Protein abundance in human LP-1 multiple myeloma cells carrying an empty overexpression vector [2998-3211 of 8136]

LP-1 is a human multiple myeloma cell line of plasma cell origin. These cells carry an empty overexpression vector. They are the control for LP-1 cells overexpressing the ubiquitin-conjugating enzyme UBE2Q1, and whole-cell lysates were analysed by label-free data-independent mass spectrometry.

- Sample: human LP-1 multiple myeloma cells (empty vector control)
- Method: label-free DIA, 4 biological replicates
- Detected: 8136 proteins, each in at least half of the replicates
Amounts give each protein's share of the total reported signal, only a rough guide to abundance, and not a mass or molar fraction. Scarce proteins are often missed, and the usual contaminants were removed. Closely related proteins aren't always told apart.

| rank | gene name | amount (ppm) | seen in |
| --- | --- | --- | --- |
| 2998 | NOTCH2 | 36 | 4/4 |
| 2999 | GTF3C3 | 36 | 4/4 |
| 3000 | CCDC12 | 36 | 4/4 |
| 3001 | POLR1F | 36 | 4/4 |
| 3002 | LPIN1 | 36 | 4/4 |
| 3003 | MIOS | 36 | 4/4 |
| 3004 | DHX37 | 36 | 4/4 |
| 3005 | USP36 | 36 | 4/4 |
| 3006 | PIK3C3 | 36 | 4/4 |
| 3007 | SLC16A1 | 36 | 4/4 |
| 3008 | SPRYD4 | 36 | 4/4 |
| 3009 | UNC45A | 36 | 4/4 |
| 3010 | ETV6 | 36 | 4/4 |
| 3011 | MRPL44 | 36 | 4/4 |
| 3012 | ZNF512B | 36 | 4/4 |
| 3013 | COMMD7 | 36 | 4/4 |
| 3014 | SDHAF4 | 36 | 4/4 |
| 3015 | TBC1D15 | 36 | 4/4 |
| 3016 | STRN | 36 | 4/4 |
| 3017 | OGFOD1 | 36 | 4/4 |
| 3018 | MED15 | 36 | 4/4 |
| 3019 | SPNS1 | 36 | 4/4 |
| 3020 | FAM133B | 36 | 4/4 |
| 3021 | PCID2 | 36 | 4/4 |
| 3022 | AFTPH | 36 | 4/4 |
| 3023 | ADD1 | 36 | 4/4 |
| 3024 | CD2AP | 36 | 4/4 |
| 3025 | MAP1S | 36 | 4/4 |
| 3026 | MRPS2 | 36 | 4/4 |
| 3027 | RIOK1 | 36 | 4/4 |
| 3028 | NSMCE3 | 36 | 4/4 |
| 3029 | LRSAM1 | 36 | 4/4 |
| 3030 | PKLR | 36 | 4/4 |
| 3031 | SDCBP | 36 | 4/4 |
| 3032 | LRRC58 | 36 | 4/4 |
| 3033 | UBE2G1 | 36 | 4/4 |
| 3034 | PURB | 36 | 4/4 |
| 3035 | GON7 | 36 | 4/4 |
| 3036 | HDDC2 | 36 | 4/4 |
| 3037 | BPGM | 36 | 4/4 |
| 3038 | RIOX1 | 36 | 4/4 |
| 3039 | RAB5B | 36 | 4/4 |
| 3040 | CASP8 | 36 | 4/4 |
| 3041 | SMNDC1 | 36 | 4/4 |
| 3042 | LCMT1 | 36 | 4/4 |
| 3043 | MYH10 | 36 | 4/4 |
| 3044 | PTPRA | 36 | 4/4 |
| 3045 | MMAB | 36 | 4/4 |
| 3046 | CHD1 | 36 | 4/4 |
| 3047 | UBASH3B | 36 | 4/4 |
| 3048 | BICD2 | 35 | 4/4 |
| 3049 | MAN2B1 | 35 | 4/4 |
| 3050 | SETD7 | 35 | 4/4 |
| 3051 | VKORC1L1 | 35 | 4/4 |
| 3052 | DPP9 | 35 | 4/4 |
| 3053 | GOLPH3L | 35 | 4/4 |
| 3054 | TTC4 | 35 | 4/4 |
| 3055 | TLE5 | 35 | 4/4 |
| 3056 | CGGBP1 | 35 | 4/4 |
| 3057 | ZNF346 | 35 | 4/4 |
| 3058 | UPF2 | 35 | 4/4 |
| 3059 | SRGN | 35 | 4/4 |
| 3060 | TP73 | 35 | 4/4 |
| 3061 | DUS2 | 35 | 4/4 |
| 3062 | SLAIN2 | 35 | 4/4 |
| 3063 | PPP6R1 | 35 | 4/4 |
| 3064 | GLA | 35 | 4/4 |
| 3065 | NRF1 | 35 | 4/4 |
| 3066 | MRPS30 | 35 | 4/4 |
| 3067 | MPST | 35 | 4/4 |
| 3068 | DHODH | 35 | 4/4 |
| 3069 | GLDC | 35 | 4/4 |
| 3070 | POLR2D | 35 | 4/4 |
| 3071 | ARL6IP4 | 35 | 4/4 |
| 3072 | GCLC | 35 | 4/4 |
| 3073 | NFXL1 | 35 | 4/4 |
| 3074 | HMOX2 | 35 | 4/4 |
| 3075 | OARD1 | 35 | 4/4 |
| 3076 | NUSAP1 | 35 | 4/4 |
| 3077 | DNAJC1 | 35 | 4/4 |
| 3078 | ANKLE2 | 35 | 4/4 |
| 3079 | ASPSCR1 | 35 | 4/4 |
| 3080 | RABEP1 | 35 | 4/4 |
| 3081 | TSEN15 | 35 | 4/4 |
| 3082 | AGPAT5 | 35 | 4/4 |
| 3083 | PRPSAP1 | 35 | 4/4 |
| 3084 | PPP3R1 | 35 | 4/4 |
| 3085 | HMG20A | 35 | 4/4 |
| 3086 | MRPL22 | 35 | 4/4 |
| 3087 | PLA2G4A | 35 | 4/4 |
| 3088 | PRPF39 | 35 | 4/4 |
| 3089 | TMX4 | 35 | 4/4 |
| 3090 | HSDL1 | 35 | 4/4 |
| 3091 | PACS1 | 35 | 4/4 |
| 3092 | PKN1 | 35 | 4/4 |
| 3093 | NCBP3 | 35 | 4/4 |
| 3094 | TFIP11 | 35 | 4/4 |
| 3095 | CHMP1B | 35 | 4/4 |
| 3096 | PWP1 | 35 | 4/4 |
| 3097 | TRAPPC4 | 35 | 4/4 |
| 3098 | C1D | 35 | 4/4 |
| 3099 | ITPR2 | 35 | 4/4 |
| 3100 | CLMN | 35 | 4/4 |
| 3101 | RNF214 | 34 | 4/4 |
| 3102 | MBP | 34 | 4/4 |
| 3103 | BAZ1B | 34 | 4/4 |
| 3104 | PFN2 | 34 | 4/4 |
| 3105 | DYNLT1 | 34 | 4/4 |
| 3106 | ERMP1 | 34 | 4/4 |
| 3107 | WNK1 | 34 | 4/4 |
| 3108 | INPP4A | 34 | 4/4 |
| 3109 | PPP2R1B | 34 | 4/4 |
| 3110 | PRKAA1 | 34 | 4/4 |
| 3111 | RUFY3 | 34 | 4/4 |
| 3112 | GGA1 | 34 | 4/4 |
| 3113 | MRPL20 | 34 | 4/4 |
| 3114 | MICOS13 | 34 | 4/4 |
| 3115 | NMD3 | 34 | 4/4 |
| 3116 | ARF5 | 34 | 4/4 |
| 3117 | MIER1 | 34 | 4/4 |
| 3118 | PIH1D1 | 34 | 4/4 |
| 3119 | ERGIC1 | 34 | 4/4 |
| 3120 | AP2A2 | 34 | 4/4 |
| 3121 | AFG2A | 34 | 4/4 |
| 3122 | EP300 | 34 | 4/4 |
| 3123 | SACM1L | 34 | 4/4 |
| 3124 | HABP2 | 34 | 4/4 |
| 3125 | KIF4A | 34 | 4/4 |
| 3126 | TRAPPC1 | 34 | 4/4 |
| 3127 | ZC3H7A | 34 | 4/4 |
| 3128 | NCAPH2 | 34 | 4/4 |
| 3129 | TCP11L2 | 34 | 3/4 |
| 3130 | ROMO1 | 34 | 4/4 |
| 3131 | NDUFAF7 | 34 | 4/4 |
| 3132 | GRN | 34 | 4/4 |
| 3133 | NSMCE2 | 34 | 4/4 |
| 3134 | UBAP2 | 34 | 4/4 |
| 3135 | POLG2 | 34 | 4/4 |
| 3136 | PHF14 | 34 | 4/4 |
| 3137 | CDA | 34 | 4/4 |
| 3138 | TBCC | 34 | 4/4 |
| 3139 | LY75 | 34 | 4/4 |
| 3140 | POLA2 | 34 | 4/4 |
| 3141 | UTP6 | 34 | 4/4 |
| 3142 | TNRC6A | 34 | 4/4 |
| 3143 | NIF3L1 | 34 | 4/4 |
| 3144 | HTT | 34 | 4/4 |
| 3145 | FLI1 | 34 | 4/4 |
| 3146 | CWC22 | 34 | 4/4 |
| 3147 | RAB3GAP1 | 34 | 4/4 |
| 3148 | MBD1 | 34 | 4/4 |
| 3149 | TMEM126A | 34 | 4/4 |
| 3150 | COG3 | 34 | 4/4 |
| 3151 | HOMER3 | 34 | 4/4 |
| 3152 | COIL | 34 | 4/4 |
| 3153 | TRIP6 | 34 | 4/4 |
| 3154 | LLPH | 34 | 4/4 |
| 3155 | NUDCD3 | 34 | 4/4 |
| 3156 | TRIM72 | 34 | 4/4 |
| 3157 | FIS1 | 34 | 4/4 |
| 3158 | RBM7 | 34 | 4/4 |
| 3159 | STX5 | 34 | 4/4 |
| 3160 | TPRKB | 34 | 4/4 |
| 3161 | MAD1L1 | 34 | 4/4 |
| 3162 | HTRA2 | 34 | 4/4 |
| 3163 | OVCA2 | 34 | 4/4 |
| 3164 | GMPR2 | 34 | 4/4 |
| 3165 | DDX49 | 34 | 4/4 |
| 3166 | SYNE2 | 34 | 4/4 |
| 3167 | RSRC1 | 34 | 4/4 |
| 3168 | CLP1 | 34 | 4/4 |
| 3169 | NDUFV3 | 34 | 4/4 |
| 3170 | CCNB1 | 34 | 4/4 |
| 3171 | KIF1B | 34 | 4/4 |
| 3172 | NCALD | 34 | 4/4 |
| 3173 | MAN1B1 | 33 | 4/4 |
| 3174 | RAB4A | 33 | 4/4 |
| 3175 | MIB1 | 33 | 4/4 |
| 3176 | NKAP | 33 | 4/4 |
| 3177 | MED17 | 33 | 4/4 |
| 3178 | MRPL27 | 33 | 4/4 |
| 3179 | INO80 | 33 | 4/4 |
| 3180 | DHX38 | 33 | 4/4 |
| 3181 | IRAG2 | 33 | 4/4 |
| 3182 | HTATIP2 | 33 | 4/4 |
| 3183 | ERC1 | 33 | 4/4 |
| 3184 | RUNX2 | 33 | 4/4 |
| 3185 | CDCA5 | 33 | 4/4 |
| 3186 | SPR | 33 | 4/4 |
| 3187 | RAB15 | 33 | 4/4 |
| 3188 | HELZ2 | 33 | 4/4 |
| 3189 | PFKFB4 | 33 | 4/4 |
| 3190 | DDB2 | 33 | 4/4 |
| 3191 | DCP2 | 33 | 4/4 |
| 3192 | CBLL1 | 33 | 4/4 |
| 3193 | RDH13 | 33 | 4/4 |
| 3194 | MRPL40 | 33 | 4/4 |
| 3195 | IKBKG | 33 | 4/4 |
| 3196 | CIC | 33 | 4/4 |
| 3197 | CDKN2C | 33 | 4/4 |
| 3198 | TCF20 | 33 | 4/4 |
| 3199 | SETX | 33 | 4/4 |
| 3200 | GLG1 | 33 | 4/4 |
| 3201 | IGF2BP2 | 33 | 4/4 |
| 3202 | TUBB1 | 33 | 4/4 |
| 3203 | IFI35 | 33 | 4/4 |
| 3204 | DCTN4 | 33 | 4/4 |
| 3205 | COX6A1 | 33 | 4/4 |
| 3206 | UBXN4 | 33 | 4/4 |
| 3207 | GRIPAP1 | 33 | 4/4 |
| 3208 | MED20 | 33 | 4/4 |
| 3209 | ARFIP1 | 33 | 4/4 |
| 3210 | CTSZ | 33 | 4/4 |
| 3211 | POLR2G | 33 | 4/4 |